NADH dehydrogenase (ubiquinone) 1 alpha subcomplex, 3, 9kDa (ndufa3), Danio rerio [ENSDARP00000119521]

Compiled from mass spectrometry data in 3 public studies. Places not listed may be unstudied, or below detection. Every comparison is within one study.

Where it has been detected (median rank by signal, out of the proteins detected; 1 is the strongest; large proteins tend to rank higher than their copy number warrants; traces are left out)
• larval trunk  #1000 of 5700 (1 study)
• ventricle  #1300 of 5000 (1 study)
• atrium  #1600 of 5300 (1 study)
• liver  #2100 of 5200 (1 study)